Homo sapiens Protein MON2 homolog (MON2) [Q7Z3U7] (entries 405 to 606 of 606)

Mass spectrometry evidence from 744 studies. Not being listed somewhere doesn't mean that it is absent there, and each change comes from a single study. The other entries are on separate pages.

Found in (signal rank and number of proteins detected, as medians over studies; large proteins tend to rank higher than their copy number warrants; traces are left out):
- meibomian gland carcinoma cells  rank 2600 of 3800 (1 study)
- JeKo-1 cells  rank 3200 of 5500 (1 study)
- T-ALL cells  rank 3700 of 7500 (1 study)
- NB4 cells  rank 3300 of 6000 (1 study)
- trophectoderm-like cells  rank 4000 of 8600 (1 study)
- adrenal gland  rank 3600 of 6900 (2 studies, 3400 to 3800)
- HT-29 cells  rank 3900 of 8300 (4 studies, 3100 to 4800)
- iPSC-derived cardiac cells  rank 3600 of 6800 (1 study)
- SW620 cells  rank 3900 of 7900 (1 study)
- SNU-C5 cells (Homo sapiens with Escherichia coli)  rank 4200 of 9100 (1 study)
- VL-17A cells  rank 3400 of 6100 (1 study)
- dermal lymphatic endothelial cells  rank 3000 of 4600 (1 study)
- iPSC-derived dopaminergic neurons  rank 4200 of 8800 (1 study)
- blood neutrophils  rank 3000 of 4400 (4 studies, 1700 to 3300)
- liver metastasis  rank 3800 of 7000 (1 study)
- proximal tubular epithelial cells  rank 3600 of 6400 (1 study)
- SU.86.86 cells  rank 4000 of 7900 (1 study)
- SEM cells  rank 4100 of 8100 (1 study)
- A549-ACE2 cells (Homo sapiens with Severe acute respiratory syndrome-related coronavirus)  rank 3400 of 5700 (1 study)
- OCI-AML2 cells  rank 3500 of 6100 (1 study)
- neural progenitor cells  rank 3600 of 6500 (2 studies, 3300 to 4000)
- MEG-01 cells  rank 3900 of 7300 (2 studies, 3600 to 4100)
- H4 cells  rank 3300 of 5100 (1 study)
- frontal cortex  rank 3400 of 5500 (2 studies, 2600 to 4100)
- SNU-C5 cells  rank 4100 of 8000 (1 study)
- ovarian carcinoma  rank 3100 of 4400 (1 study)
- T cells  rank 3400 of 5400 (1 study)
- coronary artery endothelial cells  rank 3200 of 4800 (1 study)
- MFM223 and MDA-MB-231 cells  rank 3900 of 6900 (1 study)
- iPSC-derived macrophages  rank 4000 of 7200 (2 studies, 2900 to 5100)
- aortic smooth muscle cells  rank 3400 of 5300 (1 study)
- thoracic aorta  rank 3900 of 6800 (1 study)
- jejunal enteroids  rank 3900 of 6700 (1 study)
- germinal vesicle oocytes  rank 3700 of 6000 (1 study)
- HUVEC-CS cells  rank 3700 of 5900 (1 study)
- jejunal enterocytes  rank 3800 of 6200 (1 study)
- colorectal cancer organoids  rank 3800 of 6300 (2 studies, 3500 to 4200)
- skin tumor  rank 3900 of 6500 (1 study)
- stem cell-derived cerebral organoids  rank 3600 of 5600 (1 study)
- pluripotent stem cells  rank 3600 of 5600 (1 study)
- Burkitt lymphoma tumor  rank 3400 of 4900 (1 study)
- SW480 cells  rank 4400 of 8200 (4 studies, 3000 to 5400)
- endothelial colony forming cells  rank 4400 of 8300 (1 study)
- EBC-1 cells  rank 4200 of 7100 (1 study)
- tumor  rank 3900 of 6200 (1 study)
- DKFZ-BT40 cells  rank 3700 of 5600 (1 study)
- RKO cells  rank 4200 of 7100 (2 studies, 4000 to 4400)
- differentiated neural progenitor cells  rank 3900 of 5900 (1 study)
- hESC-derived organoids  rank 4300 of 7200 (1 study)
- microglia  rank 4300 of 7200 (1 study)
- KG-1 cells  rank 4000 of 6000 (1 study)
- vertebra bone marrow  rank 3800 of 5400 (1 study)
- MD55A3 cells  rank 4500 of 7700 (1 study)
- cardiac organoids  rank 4200 of 6600 (1 study)
- MOLT-4 cells  rank 4100 of 6100 (1 study)
- vertebra  rank 4000 of 5700 (1 study)
- double-positive cells  rank 4000 of 5800 (1 study)
- CD34+ hematopoietic stem/progenitor cells  rank 4400 of 7000 (1 study)
- OPM-2 cells  rank 4800 of 8100 (1 study)
- LP-1 cells  rank 4900 of 8100 (1 study)
- gastric cancer cell lines  rank 4700 of 7500 (1 study)
- jejunal mucosa  rank 4400 of 6400 (1 study)
- iPSC-derived midbrain dopaminergic neurons  rank 4500 of 6800 (2 studies, 4100 to 4900)
- OV231 cells  rank 4700 of 7200 (1 study)
- KM12 cells  rank 4600 of 6700 (1 study)
- mammary xenograft tumor (Homo sapiens with Mus musculus)  rank 5300 of 8100 (1 study)

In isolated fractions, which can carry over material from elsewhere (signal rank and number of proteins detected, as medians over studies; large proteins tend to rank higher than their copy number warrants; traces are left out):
- BLaER1 cells, chromatin  rank 240 of 4800 (1 study)
- SHEP21N cells, membranes  rank 260 of 3200 (1 study)
- Huh7 cells, cytoplasm  rank 390 of 5700 (1 study)
- plasma cells, cell surface  rank 450 of 3500 (1 study)
- fibroblasts, cytosol (Homo sapiens with Murine respirovirus)  rank 660 of 5900 (1 study)
- fibroblasts, cytosol  rank 700 of 6100 (1 study)
- P493-6 cells, membranes  rank 500 of 2700 (1 study)
- MCF-7 cells, extracellular vesicles  rank 440 of 2000 (1 study)
- PC-3 cells, extracellular vesicles  rank 670 of 3600 (1 study)
- LNCaP cells, extracellular vesicles  rank 740 of 3800 (1 study)
- virions (Human betaherpesvirus 5 with Homo sapiens)  rank 520 of 1800 (1 study)
- HEK293F cells, cytoplasm  rank 960 of 5700 (1 study)
- Expi293F cells, extracellular vesicles  rank 720 of 2900 (1 study)
- virions (Zaire ebolavirus with Homo sapiens)  rank 950 of 3300 (1 study)
- HEK293 cells, cytosol  rank 980 of 3500 (1 study)
- spinal cord, synaptoneurosomes  rank 1400 of 5500 (1 study)
- IMR-90 cells, insoluble fraction  rank 1600 of 7300 (1 study)
- HEK293F cells, nucleus  rank 1400 of 5100 (1 study)
- angular gyrus, sarkosyl-insoluble fraction  rank 1700 of 7500 (1 study)
- fibroblasts, organelles (Homo sapiens with Murine respirovirus)  rank 1700 of 6700 (1 study)
- fibroblasts, organelles  rank 1800 of 6700 (1 study)

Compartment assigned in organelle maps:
- cytosol (UniProt gives early endosome membrane)  U2OS cells, NCI-H2009 cells, HEK293 cells, SGBS preadipocytes, A549 cells
- cytosol, including cytoskeleton (UniProt gives early endosome membrane)  HCC827 cells, NCI-H322 cells

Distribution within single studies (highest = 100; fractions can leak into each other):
- T47D cells 100, HCC1419 cells 80, MCF7 cells 73, HCC38 cells 71, down to SUM149PT cells 51
- foreskin fibroblasts 100, embryoid bodies 46, induced pluripotent stem cells 38
- ML-2 cells 100, RS4;11 cells 76, THP-1 cells 76, UT-7 cells 74, down to SKM-1 cells 17
- SK-MEL-1 cells 100, G-361 cells 76, A375 cells 61, RPMI-7951 cells 53, down to SH-4 cells 38
- COR-L24 cells 100, TT cells 87, KYSE-270 cells 33, SU.86.86 cells 28
- SK-N-AS cells 100, CAL-33 cells 75, HEK293T cells 57, Jurkat cells 30
- HEK293T cells 100, RPE1 cells 94, U2OS cells 71, HCT116 cells 55
- SNU-387 cells 100, HuH-1 cells 86, PLC/PRF/5 cells 81, Huh7 cells 79, down to PH5CH hepatocytes 45
- MCF7 cells 100, BLM cells 98, LPS141 cells 76, SK-MEL-147 cells 67, down to Jurkat cells 28
- Panc 10.05 cells 100, HPAC cells 80, PANC-1 cells 53, SW1990 cells 44, down to AsPC-1 cells 22
- SNU-387 cells 100, HuH-1 cells 86, PLC/PRF/5 cells 80, Huh7 cells 79, down to PH5CH cells 44
- SK-OV-3 cells 100, JHOC-5 cells 78, A2780 cells 64, ES-2 cells 61, down to IGROV1 cells 45
- fractions of neural stem cells: cytosol 100, whole 77, nucleus 32
- fractions of HEK293T cells: whole 100, microsomes 58, REEP5-positive ER membrane vesicles 42

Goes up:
- 22Rv1 prostate cancer cells vs benign RWPE-1 cells, both in MEM [human 22Rv1 prostate cancer cells vs human RWPE-1 benign prostate epithelial cells]: 2.7x (n=3)
- day 70 vs day 0 of differentiation [human cerebral organoids derived from stem cells]: 1.3x (n=4)
- cortical organoids (IDMA medium) vs undifferentiated iPSCs [10-week cortical organoids differentiated from human induced pluripotent stem cells vs human induced pluripotent stem cells (UCLiOO017-A-1 line)]: 2.1x (n=3)
- covalent PIN1 inhibitor CL71 vs DMSO [cultured human cells]: 1.3x (n=2)
- TSPAN3 overexpression vs CD63 overexpression [extracellular vesicles from human HEK-293T cells]: 1.6x (n=3)
- cysteine-free medium vs complete medium (24 h) [human HEK293T cells]: 1.9x (n=4)
- MG132 vs DMSO in cysteine-free medium [human HEK293T cells]: 2.3x (n=4)
- miR-940 overexpression vs control pre-miR transfection [human HT-1080 fibrosarcoma cells]: 1.7x (n=4)
- 25 µM mitragynine (24 h) vs DMSO vehicle [human HT-29 colorectal adenocarcinoma cells]: 2x (n=5)
- 50 µM mitragynine (24 h) vs DMSO vehicle [human HT-29 colorectal adenocarcinoma cells]: 2.5x (n=5)
- induced hepatocytes vs iPSCs, both control [induced hepatocytes differentiated from human iPSCs in culture vs human induced pluripotent stem cells]: 2.3x (n=5)
- Ngn2-induced neurons (18 days) vs hiPSCs [human hiPSC-derived Ngn2-induced neurons vs human hiPSCs]: 2.8x (n=2)
- day 2 vs day 0 of neuronal differentiation [H9 human embryonic stem cells differentiating into induced neurons by NGN2 induction]: 1.5x (n=2)
- day 4 vs day 0 of neuronal differentiation [H9 human embryonic stem cells differentiating into induced neurons by NGN2 induction]: 1.5x (n=2)
- day 6 vs day 0 of neuronal differentiation [H9 human embryonic stem cells differentiating into induced neurons by NGN2 induction]: 1.4x (n=2)
- day 7 of neuronal induction vs undifferentiated iPSCs [human iPSC-derived cells carrying doxycycline-inducible NGN2, cultured feeder-free]: 1.6x (n=3)
- day 14 of neuronal induction vs undifferentiated iPSCs [human iPSC-derived cells carrying doxycycline-inducible NGN2, cultured feeder-free]: 1.7x (n=3)
- day 17 of differentiation vs day 0 [human induced pluripotent stem cells differentiated into keratinocytes in culture]: 1.6x (n=5)
- day 21 of differentiation vs day 0 iPSCs [human Ff-I01 iPSCs differentiated into hepatocyte-like cells in 2D culture]: 1.8x (n=3)
- MYLIP knockdown vs non-targeting control [lysosomes isolated by Lyso-IP from human K562 CRISPRi cells (total lysosomal extract)]: 1.4x (n=3)
- LNCaP prostate cancer cells vs benign RWPE-1 cells, both in MEM [human LNCaP prostate cancer cells vs human RWPE-1 benign prostate epithelial cells]: 1.6x (n=3)
- long-term estrogen deprivation vs parental regular medium [human MCF7 breast cancer cells]: 1.6x (n=3)
- JWJ-01-306 (5 days) vs DMSO [human pancreatic ductal adenocarcinoma cells]: 1.6x (n=3)
- PC3 prostate cancer cells vs benign RWPE-1 cells, both in MEM [human PC3 prostate cancer cells vs human RWPE-1 benign prostate epithelial cells]: 1.6x (n=3)
- day 8 vs day 0 of neuronal induction, 3D culture [human ReNcell neural stem cells differentiated into neurons]: 1.4x (n=2)
- day 18 vs day 0 of neuronal induction, 3D culture [human ReNcell neural stem cells differentiated into neurons]: 1.5x (n=2)
- 2 days after wounding vs 1 day after wounding [full-thickness skin biopsies from leg wounds of healthy older adults]: 2x (n=14)
- 7 days after wounding vs 1 day after wounding [full-thickness skin biopsies from leg wounds of healthy older adults]: 1.6x (n=14)
- 2% DMSO vs N2B27 medium without DMSO [human naive pluripotent stem cells differentiated in 2D culture toward trophectoderm]: 1.6x

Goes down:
- neoplastic parenchyma vs histologically healthy acinar parenchyma [microdissected parenchymal regions of pancreas from pancreatic ductal adenocarcinoma patients]: 2x (n=9)
- MRPS31 knockout vs wild type [human HEK293 cells]: 1.7x (n=4)
- hypoxia (1% O2, 1 week) vs normoxia (21% O2) [human HEK293 wild-type cells]: 1.8x (n=3)
- day 7 of differentiation vs day 0 iPSCs [human Ff-I01 iPSCs differentiated into hepatocyte-like cells in 2D culture]: 1.9x (n=3)
- day 9 of differentiation vs day 0 iPSCs [human Ff-I01 iPSCs differentiated into hepatocyte-like cells in 2D culture]: 1.7x (n=3)
- day 11 of differentiation vs day 0 iPSCs [human Ff-I01 iPSCs differentiated into hepatocyte-like cells in 2D culture]: 1.4x (n=3)
- chronic BRAF-inhibitor resistant vs parental, both DMSO-treated [human K029A melanoma cells]: 1.3x (n=3)
- hepatocellular carcinoma vs intrahepatic cholangiocarcinoma on normal liver [fresh-frozen tumour tissue from patients with liver or bile duct cancers]: 2.3x (n=6)
- 500 nM brequinar (7 days) vs DMSO [human PaTu-8902 pancreatic cancer cells]: 1.6x (n=3)
- retinoic acid (7 days) vs vehicle [human SH-SY5Y neuroblastoma cells]: quantified only in vehicle 7 d (n=3)
- reconditioning with whole blood vs decellularized [tissue-engineered human veins]: 1.4x (n=15)

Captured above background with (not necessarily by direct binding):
- GFP-USP11(C318S) pull-down vs GFP alone [anti-GFP pull-downs from human 293 cells]: quantified only in USP11 C318S (n=3)
- 3xFLAG-AMBRA1 pull-down vs 3xFLAG alone [anti-FLAG pull-downs from human BT-12 atypical teratoid rhabdoid tumor cells]: 3.3x (n=5)
- 3xFLAG-AMBRA1 pull-down vs 3xFLAG alone [anti-FLAG pull-downs from human BT-16 atypical teratoid rhabdoid tumor cells]: 2.6x (n=5)
- wild-type envelope pull-down vs control pull-down [anti-FLAG pull-downs from human HaCaT keratinocytes expressing FLAG-tagged dengue virus envelope protein]: quantified only in HaCaT WT E (n=3)
- E273T envelope pull-down vs control pull-down [anti-FLAG pull-downs from human HaCaT keratinocytes expressing FLAG-tagged dengue virus envelope protein]: quantified only in HaCaT E273T (n=3)
- wild-type Sec61b pull-down vs control pull-down [Sec61b pull-downs from human HEK293 cells]: quantified only in Sec61b WT (n=2)
- wild-type Sec61b pull-down with ER stress-inducing drug vs control pull-down [Sec61b pull-downs from human HEK293 cells]: quantified only in Sec61b WT + drug (n=2)
- miniTurbo-NEDD4-1 proximity labeling vs miniTurbo alone [streptavidin pull-downs of biotinylated proteins from human T-REx Flp-In HEK293 cells expressing Flag-miniTurbo]: 4.1x (n=2)
- Kir2.1 Δ314-315 mutant BioID vs transmembrane control BioID [BirA*-FLAG bait BioID streptavidin pull-downs from human Flp-In T-REx 293 cells]: quantified only in Kir2.1 mutant (n=3)
- SH-SZT2 pull-down (starved) vs SH-GFP pull-down [anti-Strep pull-downs from human HEK293 Flp-In T-REx cells inducibly expressing SH-tagged bait]: 15x (n=6)
- TurboID-SCAPER pull-down vs untagged cells, both with combretastatin A4 [streptavidin pull-downs of biotinylated proteins from human Flp-In T-REx HEK293 cells]: 3.9x (n=2)
- SLC6A8 wild-type pull-down vs GFP alone [Strep-Tactin pull-downs from human HEK293 Jump-In cells expressing Strep-HA tagged bait]: 18x (n=2)
- APEX2-ULK1 vs APEX2 alone, both with non-targeting siRNA [APEX2 proximity-labelling streptavidin pull-downs from human HEK293 Flp-In T-REx cells]: 4.1x (n=3)
- APEX2-ULK1 vs APEX2 alone, both with FIP200 siRNA [APEX2 proximity-labelling streptavidin pull-downs from human HEK293 Flp-In T-REx cells]: 2.4x (n=3)
- anti-CCT3 IP vs mock IgG IP, cytoplasmic fraction [pull-downs from the cytoplasmic fraction of DSP-crosslinked human HEK293-F cells]: quantified only in cytoplasm CCT3 (n=4)
- anti-CCT3 IP vs mock IgG IP, nuclear fraction [pull-downs from the nuclear fraction of DSP-crosslinked human HEK293-F cells]: quantified only in nucleus CCT3 (n=4)
- APEX2-SEC13 vs APEX2 alone, in TECPR2 mutant cells [human 293T cells expressing APEX2 alone or APEX2-tagged ER exit site components]: quantified only in MUT SEC13 (n=4)
- APEX2-SEC24A vs APEX2 alone, in TECPR2 mutant cells [human 293T cells expressing APEX2 alone or APEX2-tagged ER exit site components]: quantified only in MUT SEC24A (n=4)
- APEX2-SEC31A vs APEX2 alone, in TECPR2 mutant cells [human 293T cells expressing APEX2 alone or APEX2-tagged ER exit site components]: quantified only in MUT SEC31A (n=4)
- BioID2-LRRK2 pull-down vs BioID2 tag alone [BioID2 streptavidin pull-downs from human HEK293T cells]: 8.5x (n=9)
- wild-type envelope pull-down vs control pull-down [anti-FLAG pull-downs from human Huh7 cells expressing FLAG-tagged dengue virus envelope protein]: 11x (n=3)
- E273T envelope pull-down vs control pull-down [anti-FLAG pull-downs from human Huh7 cells expressing FLAG-tagged dengue virus envelope protein]: 15x (n=3)
- EV RNA-tagged pull-down vs control, 3 h co-incubation [RNA-binding protein pull-downs from human Jurkat T cells co-incubated with EVs from RBE cells]: 7.7x (n=3)
- EV RNA-tagged pull-down vs control, 5 h co-incubation [RNA-binding protein pull-downs from human Jurkat T cells co-incubated with EVs from RBE cells]: 9.2x (n=3)
- GFP-TSPN6 pull-down vs GFP alone [anti-GFP pull-downs from human MCF-7 cells overexpressing GFP-tagged proteins vs anti-GFP pull-downs from human MCF-7 cells overexpressing GFP]: 12x (n=4)
- Flag-UBL3 pull-down vs Flag-UBL3 C113/114A mutant pull-down [anti-FLAG pull-downs from human MDA-MB-231 cells]: quantified only in Flag-UBL3 (n=3)
- IFNAR1-TurboID vs Lyn11-GFP-TurboID, no IFN-α2 [streptavidin pull-downs of biotinylated proteins from human MRC-5/hTERT lung fibroblasts expressing TurboID fusions]: quantified only in IFNAR1 0 min (n=2)
- IFNAR1-TurboID vs Lyn11-GFP-TurboID, both with IFN-α2 for 60 min [streptavidin pull-downs of biotinylated proteins from human MRC-5/hTERT lung fibroblasts expressing TurboID fusions]: 67x (n=3)
- IFNAR2-TurboID vs Lyn11-GFP-TurboID, both with IFN-α2 for 60 min [streptavidin pull-downs of biotinylated proteins from human MRC-5/hTERT lung fibroblasts expressing TurboID fusions]: 9.2x (n=3)
- HSP27 immunoprecipitation vs beads-only control [anti-HSP27 immunoprecipitations from human PC-3 prostate cancer cells]: 5.6x (n=3)
- HA-FLAG-CCNF pull-down vs HA-FLAG-TBC1D7 pull-down [anti-HA pull-downs from human SH-SY5Y cells stably expressing HA-FLAG-tagged proteins]: quantified only in CCNF bait (n=3)
- SLAP-Flag pull-down vs control pull-down [anti-Flag pull-downs from human SW620 colorectal cancer cells]: 4.7x (n=3)
- GFP-FAM134B pull-down vs GFP alone [anti-GFP pull-downs from human U2OS cells]: 2x (n=3)
- APEX2-ULK1 wild type vs APEX2 alone, both tethered to mitochondria [APEX2 proximity-labelling streptavidin pull-downs from human U2OS Flp-In T-REx cells expressing mitochondria-anchored FRB-FIS1]: 4.1x (n=3)
- Rab27a-APEX2 pull-down vs NES-APEX2 pull-down [streptavidin pull-downs of biotinylated proteins from human umbilical vein endothelial cells (HUVEC)]: 3.4x (n=3)
- Rab3b-APEX2 pull-down vs NES-APEX2 pull-down [streptavidin pull-downs of biotinylated proteins from human umbilical vein endothelial cells (HUVEC)]: 2.5x (n=3)

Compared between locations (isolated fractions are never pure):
- nucleus vs cytosol, resting cells [Homo sapiens CD4+ T cells]: 2.5x lower (n=3)
- membrane/organelle fraction vs cytosol, resting cells [Homo sapiens CD4+ T cells]: 2.3x lower (n=3)
- fibroblasts vs iPSCs [Homo sapiens]: 2.6x higher (n=3)
- foreskin fibroblasts vs H9 embryonic stem cells [Homo sapiens]: 1.5x higher (n=3)
- foreskin fibroblasts vs HS980 embryonic stem cells [Homo sapiens]: 1.6x higher (n=3)
- HCT116 vs HCT15 cells, both with BSA vehicle [Homo sapiens]: 1.7x lower (n=6)
- microsomes vs cell lysate [human HEK293T cells expressing cleavable epitope-tagged REEP5]: 1.7x lower (n=3)
- nucleus vs whole cell input [human neural stem cells]: 2.3x lower (n=4)
- nucleus vs cytosol [human neural stem cells]: 2.9x lower (n=4)

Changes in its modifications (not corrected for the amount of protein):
- S1214 phosphorylation (Q7Z3U7): CRP-XL (10 µg/ml, 5 min) vs resting [washed blood platelets from healthy adult volunteers]: 1.9x higher (n=5)
- S1214 phosphorylation (Q7Z3U7): cisplatin for 24 h vs untreated, V5 control cells [human OVCAR5 ovarian cancer cells]: 6.9x higher (n=4)
- S1214 phosphorylation (Q7Z3U7): cisplatin for 24 h vs untreated, V5-CT45 cells [human OVCAR5 ovarian cancer cells]: 20x lower (n=4)
- S1214 phosphorylation (Q7Z3U7): 8 days vs 0 min of differentiation [human pluripotent stem cells differentiating into cerebral organoids]: 1.7x higher (n=4)
- S205 phosphorylation (Q7Z3U7): 30 min anti-IgM stimulation vs unstimulated, both with DMSO solvent [human BL-2 Burkitt lymphoma cells]: 1.4x higher (n=2)
- S205 phosphorylation (Q7Z3U7): cisplatin for 24 h vs untreated, V5-CT45 cells [human OVCAR5 ovarian cancer cells]: 2.2x lower (n=4)
- S205 phosphorylation (Q7Z3U7): LB-100 (4 µM, 12 h) vs untreated [human SW-480 colorectal adenocarcinoma cells]: 1.7x higher (n=4)
- S6 phosphorylation (Q7Z3U7): 10% serum (10 min) vs untreated [human HaCaT cells]: 3.3x lower (n=4)
- T1187 phosphorylation (Q7Z3U7): 30 min anti-IgM stimulation vs unstimulated, both with DMSO solvent [human BL-2 Burkitt lymphoma cells]: 1.5x higher (n=2)
- T1187 phosphorylation (Q7Z3U7): 10% serum (10 min) vs untreated [human cardiac myocytes (HCM) in culture]: 1.6x higher (n=4)
- T1187 phosphorylation (Q7Z3U7): 10% serum (10 min) vs untreated [human HaCaT cells]: 1.6x higher (n=4)
- T1187 phosphorylation (Q7Z3U7): USP7 inhibitor (2 h) vs untreated [human retinal pigment epithelial cells]: 1.4x higher (n=3)
- T1187 phosphorylation (Q7Z3U7): USP7 inhibitor (4 h) vs untreated [human retinal pigment epithelial cells]: 1.5x higher (n=2)
- T1187 phosphorylation (Q7Z3U7): lipid-tethered Siglec-9 glycopolypeptide vs vehicle, both with LPS for 5 min [CMAS knockout THP-1 macrophages stimulated with LPS]: 2.1x higher (n=3)